## TG 50:4

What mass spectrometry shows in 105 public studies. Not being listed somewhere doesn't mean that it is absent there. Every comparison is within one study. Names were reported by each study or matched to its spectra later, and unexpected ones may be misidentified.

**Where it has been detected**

- blood plasma (Homo sapiens)  19 studies
- blood plasma (Mus musculus)  8 studies
- liver (Mus musculus)  8 studies
- blood serum (Homo sapiens)  7 studies
- feces (Homo sapiens)  4 studies
- subcutaneous adipose tissue (Homo sapiens)  3 studies
- sciatic nerve (Mus musculus)  3 studies
- cerebral cortex (Mus musculus)  3 studies
- blood plasma (Rattus norvegicus)  3 studies
- visceral adipose tissue (Homo sapiens)  2 studies
- Huh-7 Lok cells (Homo sapiens)  2 studies
- liver (Homo sapiens)  2 studies
- heart (Mus musculus)  2 studies
- cecal contents (Mus musculus)  2 studies
- retina (Mus musculus)  2 studies
- skeletal muscle (Mus musculus)  2 studies
- lung airways (Mus musculus)  2 studies
- feces (microbial community with Homo sapiens)  2 studies
- eggs (Aedes albopictus)  1 study
- bulb (Allium sativum)  1 study
- seed (Arabidopsis thaliana)  1 study
- follicular fluid (Bos taurus)  1 study
- duodenum (Canis lupus familiaris)  1 study
- ileum (Canis lupus familiaris)  1 study
- blood plasma (Canis lupus familiaris)  1 study
- head (Drosophila melanogaster)  1 study
- MDA-MB-468 cells (Homo sapiens)  1 study
- adipocytes (Homo sapiens)  1 study
- dried blood spots (Homo sapiens)  1 study
- Huh7 cells (Homo sapiens)  1 study
- GSC 8-11 cells (Homo sapiens)  1 study
- pancreatic cyst fluid (Homo sapiens)  1 study
- skeletal muscle (Homo sapiens)  1 study
- muscle (Homo sapiens)  1 study
- K562 cells (Homo sapiens)  1 study
- tongue (Homo sapiens)  1 study
- BT-549 cells (Homo sapiens)  1 study
- prostate (Homo sapiens)  1 study
- BE(2) cells (Homo sapiens)  1 study
- CHLA-122 cells (Homo sapiens)  1 study
- CHLA-15 cells (Homo sapiens)  1 study
- hepatocytes (Homo sapiens)  1 study
- brain organoids (Homo sapiens)  1 study
- stool (Homo sapiens)  1 study
- thyroid (Homo sapiens)  1 study
- aortic valve (Homo sapiens)  1 study
- Hep3B cells (Homo sapiens)  1 study
- juvenile whole animal (Metacarcinus magister)  1 study
- distal small intestine (Mus musculus)  1 study
- dorsal root ganglion (Mus musculus)  1 study
- macrophages (Mus musculus)  1 study
- epididymal adipose tissue (Mus musculus)  1 study
- cecum (Mus musculus)  1 study
- cecum (Mus musculus with Bacteroides thetaiotaomicron)  1 study
- kidney (Mus musculus)  1 study
- basal ganglia (Mus musculus)  1 study
- cerebellum (Mus musculus)  1 study
- hippocampus (Mus musculus)  1 study
- hypothalamus (Mus musculus)  1 study
- medulla (Mus musculus)  1 study
- midbrain (Mus musculus)  1 study
- olfactory bulb (Mus musculus)  1 study
- pons (Mus musculus)  1 study
- thalamus (Mus musculus)  1 study
- blood serum (Mus musculus)  1 study
- inguinal adipose tissue (Mus musculus)  1 study
- perigonadal adipose tissue (Mus musculus)  1 study
- heart ventricle (Mus musculus)  1 study
- MC38 tumor (Mus musculus)  1 study
- visceral adipose tissue (Mus musculus)  1 study
- feces (Mus musculus)  1 study
- CD4+ T cells (Mus musculus)  1 study
- portal vein plasma (Mus musculus)  1 study
- supraspinatus muscle (Rattus norvegicus)  1 study
- distal colon (Rattus norvegicus)  1 study
- colon (Rattus norvegicus)  1 study
- intestinal neoplasm (Rattus norvegicus)  1 study
- liver (Rattus norvegicus)  1 study
- fruit (Solanum lycopersicum)  1 study

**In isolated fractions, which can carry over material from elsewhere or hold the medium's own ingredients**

- corpus luteum, lipid droplets (Bos taurus)  1 study
- culture medium (Homo sapiens)  1 study
- blood plasma, HDL (Homo sapiens)  1 study
- skeletal muscle, mitochondria (Homo sapiens)  1 study
- kidney cortex, mitochondria (Rattus norvegicus)  1 study

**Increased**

- metabolic syndrome (visit 1) vs control, in blood plasma of adult humans: 1.6× (n=10)
- diet reversal to 10% fat vs continued high-fat diet, at 24 weeks, in blood plasma of male C57BL/6 mice: 2.1× (n=8)
- diet reversal to 10% fat vs continued high-fat diet, both with streptozotocin, at 24 weeks, in blood plasma of male C57BL/6 mice: 2.6× (n=9)
- after meal vs before meal, high-fat diet, in blood plasma of rats fed a high-fat diet: 1.6× (n=10)
- trans vs cis unsaturated high-fat diet, in blood plasma of Ldlr-/- mice fed a high-fat diet enriched in trans unsaturated fatty acids vs blood plasma of Ldlr-/- mice fed a high-fat diet enriched in cis unsaturated fatty acids: 3× (n=10)
- PTEN, TP53, CDKN2A and CDKN2B knockout vs wild type, both 1 month old, in human iPSC-derived brain organoids: 1.6× (n=5)
- PTEN and TP53 knockout vs wild type, both 4 months old, in human iPSC-derived brain organoids: 5.1× (n=5)
- PTEN, TP53, CDKN2A and CDKN2B knockout vs wild type, both 4 months old, in human iPSC-derived brain organoids: 4.3× (n=5)
- eleostearic acid (25 µM, 8 h) vs vehicle, both with non-targeting siRNA, in human BT-549 breast cancer cells: 10× (n=3)
- eleostearic acid (25 µM, 8 h) vs vehicle, both with ACSL1 siRNA, in human BT-549 breast cancer cells: 11× (n=3)
- high-fat diet vs control diet, at 16 weeks, in dorsal root ganglia of male C57BL/6 mice: 3.2× (n=10)
- high-fat diet vs control diet, at 24 weeks, in dorsal root ganglia of male C57BL/6 mice: 1.9× (n=10)
- infarct region 3 h after ischemia/reperfusion vs sham control, in left ventricle heart tissue of mice: 16× (n=6)
- border region 3 h after ischemia/reperfusion vs sham control, in left ventricle heart tissue of mice: 8.8× (n=6)
- oleic acid (24 h) vs basal medium, in wild-type PNPLA3 cells, in human Hep3B cells expressing wild-type PNPLA3: 2.2× (n=12)
- oleic acid (24 h) vs basal medium, in PNPLA3(I148M) cells, in human Hep3B cells expressing PNPLA3(I148M): 2.4× (n=12)
- maternal high-fat diet vs maternal control diet, offspring on control diet, in liver of adult male C57BL/6 mice: 3.9× (n=5)
- high-fat diet for mother and offspring vs control diet for both, in liver of adult male C57BL/6 mice: 4.6× (n=4)
- trans-fatty-acid vs cis-fatty-acid high-fat diet, in liver of Ldlr-/- mice: 1.9× (n=10)
- obese vs lean, subcutaneous depot, in subcutaneous white adipose tissue pools from humans: 2× (n=3)
- 60 days after rotator cuff tear vs before tear, in left supraspinatus muscle of rats: 7× (n=5)
- obese vs lean, visceral depot, in visceral white adipose tissue pools from humans: 1.9× (n=3)

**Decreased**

- resistant starch diet vs control starch diet, in blood plasma of rats: 2× (n=7)
- 1 month vs baseline on the South Beach diet, in plasma of obese postmenopausal breast cancer survivors on the South Beach diet weight-loss program: 1.8× (n=10)
- high-fat diet vs control diet, at 16 weeks, in blood plasma of male C57BL/6 mice: 3.7× (n=10)
- high-fat diet vs control diet, at 24 weeks, in blood plasma of male C57BL/6 mice: 2.8× (n=8)
- high-fat diet with placebo vs chow diet, in plasma of C57BL/6J mice from Jackson Laboratory: 2.1× (n=3)
- high-fat diet with placebo vs chow diet, in plasma of 129S6/SvEvTac mice from Taconic Farms: 2.1× (n=4)
- isoproterenol-induced myocardial ischemia vs control, in plasma of male Sprague-Dawley rats: 3.5× (n=6)
- high-fat diet vs low-fat control diet, before meal, in blood plasma of rats fed a high-fat diet vs blood plasma of rats fed a low-fat control diet: 2.7× (n=10)
- myriocin vs no myriocin, both on trans-unsaturated high-fat diet, in blood plasma of Ldlr-/- mice fed a high-fat diet enriched in trans unsaturated fatty acids: 2.2× (n=10)
- alkylglycerol diet vs standard chow, in dilated cardiomyopathy, in blood plasma of 26-week-old female mice: 2.6× (n=7)
- alkylglycerol diet vs standard chow, in non-transgenic mice, in blood plasma of 26-week-old female mice: 2.8× (n=11)
- alkylglycerol diet vs standard chow, in dilated cardiomyopathy, in blood plasma of 26-week-old male mice: 2.6× (n=8)
- fasted vs fed in TgL mice after tamoxifen, in serum of adult mice: 3× (n=4)
- fish oil vs no fish oil, both with AOM, in colon of rats: 2.2× (n=3)
- diet reversal to 10% fat vs continued high-fat diet, at 24 weeks, in dorsal root ganglia of male C57BL/6 mice: 3.2× (n=10)
- dilated cardiomyopathy vs non-transgenic, both on standard chow, in ventricles of 26-week-old female mice: 1.9× (n=8)
- alkylglycerol diet vs standard chow, in non-transgenic mice, in ventricles of 26-week-old female mice: 1.9× (n=11)
- alkylglycerol diet vs standard chow, in dilated cardiomyopathy, in ventricles of 26-week-old male mice: 1.8× (n=8)
- aged (112 weeks) vs young (8 weeks), in liver of male C57BL/6J mice: 1.6× (n=5)
- macrophage Hif1a knockout vs wild type, maternal high-fat diet and control diet for offspring, in liver of adult male C57BL/6 mice: 5.2× (n=5)
- TgLC (tamoxifen-induced LIF) vs TgL control, both fasted, in liver of TgL and TgLC transgenic mice injected with tamoxifen: 1.9× (n=8)
- myriocin vs no myriocin, both on cis-fatty-acid high-fat diet, in liver of Ldlr-/- mice: 1.6× (n=10)
- house dust mite sensitization vs saline, filtered air, in microdissected lung airways of adult male BALB/c mice: 1.8× (n=8)
- high fat diet vs control diet, in visceral adipose tissue of C57BL/6 mice bearing MC38 tumors: 1.6× (n=5)